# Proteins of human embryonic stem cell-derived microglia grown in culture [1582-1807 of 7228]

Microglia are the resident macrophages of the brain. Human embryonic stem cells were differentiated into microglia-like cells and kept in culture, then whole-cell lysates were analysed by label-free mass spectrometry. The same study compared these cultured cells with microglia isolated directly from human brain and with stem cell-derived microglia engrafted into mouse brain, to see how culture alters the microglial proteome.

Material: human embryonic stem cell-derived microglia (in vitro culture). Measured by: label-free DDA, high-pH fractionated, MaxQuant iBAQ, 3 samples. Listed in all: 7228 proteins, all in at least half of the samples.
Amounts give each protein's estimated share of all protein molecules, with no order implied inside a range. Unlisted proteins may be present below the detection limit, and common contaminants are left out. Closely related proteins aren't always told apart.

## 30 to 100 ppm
gene	description
ABCD1	ATP-binding cassette sub-family D member 1
ABHD14B	Putative protein-lysine deacylase ABHD14B
ABI3	ABI gene family member 3
ACAD9	Complex I assembly factor ACAD9, mitochondrial
ACY1	Aminoacylase-1
ADI1	Acireductone dioxygenase
ADISSP	Adipose-secreted signaling protein
ADPRS	ADP-ribosylhydrolase ARH3
AGTRAP	Type-1 angiotensin II receptor-associated protein
ANKFY1	Rabankyrin-5
ANP32E	Acidic leucine-rich nuclear phosphoprotein 32 family member E
AP2A2	AP-2 complex subunit alpha-2
AP3M1	AP-3 complex subunit mu-1
API5	Apoptosis inhibitor 5
ARF5	ADP-ribosylation factor 5
ARHGAP4	Rho GTPase-activating protein 4
ARHGEF1	Rho guanine nucleotide exchange factor 1
ARPP19	cAMP-regulated phosphoprotein 19
ARSB	Arylsulfatase B
ASMTL	Probable bifunctional dTTP/UTP pyrophosphatase/methyltransferase protein
ATAD3A	ATPase family AAA domain-containing protein 3A
ATP13A1	Endoplasmic reticulum transmembrane helix translocase
ATP6V0D2	V-type proton ATPase subunit d 2
ATP6V1F	V-type proton ATPase subunit F
BDH1	D-beta-hydroxybutyrate dehydrogenase, mitochondrial
BET1	BET1 homolog
BLMH	Bleomycin hydrolase
BLOC1S2	Biogenesis of lysosome-related organelles complex 1 subunit 2
BPNT1	3'(2'),5'-bisphosphate nucleotidase 1
BZW2	eIF5-mimic protein 1
C3	Complement C3
CAMK1D	Calcium/calmodulin-dependent protein kinase type 1D
CAPN2	Calpain-2 catalytic subunit
CASP3	Caspase-3
CBX1	Chromobox protein homolog 1
CBX5	Chromobox protein homolog 5
CCAR2	Cell cycle and apoptosis regulator protein 2
CCDC124	Coiled-coil domain-containing protein 124
CCDC22	Coiled-coil domain-containing protein 22
CD14	Monocyte differentiation antigen CD14
CD300A	CMRF35-like molecule 8
CD40	Tumor necrosis factor receptor superfamily member 5
CELF2	CUGBP Elav-like family member 2
CHMP4A	Charged multivesicular body protein 4a
CIAO1	Probable cytosolic iron-sulfur protein assembly protein CIAO1
CIAPIN1	Anamorsin
CLINT1	Clathrin interactor 1
CNBP	CCHC-type zinc finger nucleic acid binding protein
COMMD2	COMM domain-containing protein 2
COMMD3	COMM domain-containing protein 3
COPS4	COP9 signalosome complex subunit 4
COPS8	COP9 signalosome complex subunit 8
COX20	Cytochrome c oxidase assembly protein COX20, mitochondrial
CREB1	Cyclic AMP-responsive element-binding protein 1
CRYZ	Quinone oxidoreductase
CSE1L	Exportin-2
CTBS	Di-N-acetylchitobiase
CXCL10	C-X-C motif chemokine 10
DCTN4	Dynactin subunit 4
DCUN1D1	DCN1-like protein 1
DDX46	Probable ATP-dependent RNA helicase DDX46
DEK	Protein DEK
DERL2	Derlin-2
DKC1	H/ACA ribonucleoprotein complex subunit DKC1
DOCK10	Dedicator of cytokinesis protein 10
DPH5	Diphthine methyl ester synthase
DPM1	Dolichol-phosphate mannosyltransferase subunit 1
DPP9	Dipeptidyl peptidase 9
DRG1	Developmentally-regulated GTP-binding protein 1
DRG2	Developmentally-regulated GTP-binding protein 2
DYNLRB1/DYNLRB2	Dynein light chain roadblock-type 1
ECI2	Enoyl-CoA delta isomerase 2
EFTUD2	116 kDa U5 small nuclear ribonucleoprotein component
EIF4A2	Eukaryotic initiation factor 4A-II
EMC2	ER membrane protein complex subunit 2
EPB41L2	Band 4.1-like protein 2
EVI2B	Protein EVI2B
FAM107B	Protein FAM107B
FAM136A	Protein FAM136A
FCGR1A	High affinity immunoglobulin gamma Fc receptor I
FCGR2A	Low affinity immunoglobulin gamma Fc region receptor II-a
FLII	Protein flightless-1 homolog
FLNB	Filamin-B
FUBP3	Far upstream element-binding protein 3
G3BP2	Ras GTPase-activating protein-binding protein 2
GBA1	Lysosomal acid glucosylceramidase
GIT2	ARF GTPase-activating protein GIT2
GMPR2	GMP reductase 2
GSDME	Gasdermin-E
GSTM1	Glutathione S-transferase Mu 1
H1-3	Histone H1.3
HGS	Hepatocyte growth factor-regulated tyrosine kinase substrate
HK2	Hexokinase-2
HLA-DMB	HLA class II histocompatibility antigen, DM beta chain
HMOX2	Heme oxygenase 2
HNRNPUL1	Heterogeneous nuclear ribonucleoprotein U-like protein 1
HS1BP3	HCLS1-binding protein 3
HVCN1	Voltage-gated hydrogen channel 1
ICAM1	Intercellular adhesion molecule 1
IDH3G	Isocitrate dehydrogenase [NAD] subunit gamma, mitochondrial
IFI35	Interferon-induced 35 kDa protein
IGF2BP2	Insulin-like growth factor 2 mRNA-binding protein 2
IGF2R	Cation-independent mannose-6-phosphate receptor
IKBIP	Inhibitor of nuclear factor kappa-B kinase-interacting protein
ITGA5	Integrin alpha-5
KPNA2	Importin subunit alpha-1
KTN1	Kinectin
LARS1	Leucine--tRNA ligase, cytoplasmic
LCP2	Lymphocyte cytosolic protein 2
LMBRD1	Lysosomal cobalamin transport escort protein LMBD1
LSM12	Protein LSM12
LSM2	U6 snRNA-associated Sm-like protein LSm2
LYN	Tyrosine-protein kinase Lyn
LYPLAL1	Lysophospholipase-like protein 1
LZIC	Protein LZIC
MAGT1	Dolichyl-diphosphooligosaccharide--protein glycosyltransferase subunit MAGT1
MAOA	Amine oxidase [flavin-containing] A
MAP1LC3B/MAP1LC3B2	Microtubule-associated protein 1 light chain 3 beta
MAPK3	Mitogen-activated protein kinase 3
MICAL1	[F-actin]-monooxygenase MICAL1
MICOS10	MICOS complex subunit MIC10
MMP9	Matrix metalloproteinase-9
MPC2	Mitochondrial pyruvate carrier 2
MRAS	Ras-related protein M-Ras
MRPL11	Large ribosomal subunit protein uL11m
MRPL12	Large ribosomal subunit protein bL12m
MRPL33	Large ribosomal subunit protein bL33m
MRPS12	Small ribosomal subunit protein uS12m
MRPS7	Small ribosomal subunit protein uS7m
MTX1	Metaxin-1
MYO1D	Unconventional myosin-Id
NAPRT	Nicotinate phosphoribosyltransferase
NCK1	SH2/SH3 adapter protein NCK1
NDUFA2	NADH dehydrogenase [ubiquinone] 1 alpha subcomplex subunit 2
NDUFA4	Cytochrome c oxidase subunit NDUFA4
NDUFA7	NADH dehydrogenase [ubiquinone] 1 alpha subcomplex subunit 7
NDUFB6	NADH dehydrogenase [ubiquinone] 1 beta subcomplex subunit 6
NDUFC2/NDUFC2-KCTD14	NADH dehydrogenase [ubiquinone] 1 subunit C2
NDUFS8	NADH dehydrogenase [ubiquinone] iron-sulfur protein 8, mitochondrial
NEK7	Serine/threonine-protein kinase Nek7
NIBAN1	Protein Niban 1
NMI	N-myc-interactor
NOMO1	BOS complex subunit NOMO1
NPLOC4	Nuclear protein localization protein 4 homolog
NUDT2	Bis(5'-nucleosyl)-tetraphosphatase [asymmetrical]
OAS1	2'-5'-oligoadenylate synthase 1
OPA1	Dynamin-like GTPase OPA1, mitochondrial
PDHX	Pyruvate dehydrogenase protein X component, mitochondrial
PDLIM4	PDZ and LIM domain protein 4
PEX11B	Peroxisomal membrane protein 11B
PGM1	Phosphoglucomutase-1
PGM3	Phosphoacetylglucosamine mutase
PLAA	Phospholipase A-2-activating protein
PLOD1	Procollagen-lysine,2-oxoglutarate 5-dioxygenase 1
PMM2	Phosphomannomutase 2
PMPCB	Mitochondrial-processing peptidase subunit beta
PNPO	Pyridoxine-5'-phosphate oxidase
PPIL1	Peptidyl-prolyl cis-trans isomerase-like 1
PPP6C	Serine/threonine-protein phosphatase 6 catalytic subunit
PREB	Guanine nucleotide-exchange factor SEC12
PRPSAP2	Phosphoribosyl pyrophosphate synthase-associated protein 2
PSMB10	Proteasome subunit beta type-10
PTBP3	Polypyrimidine tract-binding protein 3
PUDP	Pseudouridine-5'-phosphatase
PUF60	Poly(U)-binding-splicing factor PUF60
RAP1GDS1	Rap1 GTPase-GDP dissociation stimulator 1
RCC1	Regulator of chromosome condensation
SAR1B	Small COPII coat GTPase SAR1B
SCFD1	Sec1 family domain-containing protein 1
SCRN1	Secernin-1
SDF2L1	Stromal cell-derived factor 2-like protein 1
SEC11A	Signal peptidase complex catalytic subunit SEC11A
SEC23B	Protein transport protein Sec23B
SF1	Splicing factor 1
SF3A1	Splicing factor 3A subunit 1
SF3B1	Splicing factor 3B subunit 1
SF3B2	Splicing factor 3B subunit 2
SF3B6	Splicing factor 3B subunit 6
SGTA	Small glutamine-rich tetratricopeptide repeat-containing protein alpha
SHTN1	Shootin-1
SKIC8	Superkiller complex protein 8
SLC29A3	Equilibrative nucleoside transporter 3
SNRPB/SNRPN	Small nuclear ribonucleoprotein-associated proteins B and B'
SNRPG/SNRPGP15	Small nuclear ribonucleoprotein G
SPAG9	C-Jun-amino-terminal kinase-interacting protein 4
SQSTM1	Sequestosome-1
SRI	Sorcin
SRP54	Signal recognition particle subunit SRP54
SRPRA	Signal recognition particle receptor subunit alpha
SRSF6	Serine/arginine-rich splicing factor 6
STAT3	Signal transducer and activator of transcription 3
STIM1	Stromal interaction molecule 1
STK10	Serine/threonine-protein kinase 10
STX8	Syntaxin-8
STXBP3	Syntaxin-binding protein 3
TAF15	TATA-binding protein-associated factor 2N
TEX264	Testis-expressed protein 264
THRAP3	Thyroid hormone receptor-associated protein 3
TIPRL	TIP41-like protein
TM9SF3	Transmembrane 9 superfamily member 3
TMED1	Transmembrane emp24 domain-containing protein 1
TMEM11	Transmembrane protein 11, mitochondrial
TMEM97	Sigma intracellular receptor 2
TP53RK	EKC/KEOPS complex subunit TP53RK
TPK1	Thiamine pyrophosphokinase 1
TRAPPC3	Trafficking protein particle complex subunit 3
TRIR	Telomerase RNA component interacting RNase
TTC1	Tetratricopeptide repeat protein 1
TUBB8/TUBB8B	Tubulin beta-8 chain
UBAP2L	Ubiquitin-associated protein 2-like
UBE2D1	Ubiquitin-conjugating enzyme E2 D1
UBLCP1	Ubiquitin-like domain-containing CTD phosphatase 1
UBQLN1	Ubiquilin-1
UCHL5	Ubiquitin carboxyl-terminal hydrolase isozyme L5
UFL1	E3 UFM1-protein ligase 1
UROD	Uroporphyrinogen decarboxylase
VAMP7	Vesicle-associated membrane protein 7
VAV1	Proto-oncogene vav
VPS18	Vacuolar protein sorting-associated protein 18 homolog
VPS26C	Vacuolar protein sorting-associated protein 26C
VPS33A	Vacuolar protein sorting-associated protein 33A
WDFY1	WD repeat and FYVE domain-containing protein 1
WDR77	Methylosome protein WDR77
WIPF1	WAS/WASL-interacting protein family member 1
ZC3H15	Zinc finger CCCH domain-containing protein 15
ZNF706	Zinc finger protein 706